# RAB11A, Ras-related protein Rab-11A, Bos taurus [Q2TA29]

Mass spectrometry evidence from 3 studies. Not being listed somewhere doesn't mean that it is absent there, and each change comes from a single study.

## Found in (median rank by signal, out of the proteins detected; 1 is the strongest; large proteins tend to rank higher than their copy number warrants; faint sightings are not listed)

- milk somatic cells | no. 130 of 1500 (1 study)
- milk | no. 94 of 280 (2 studies, 41 to 150)
- yogurt (microbial community with Bos taurus) | no. 390 of 580 (1 study)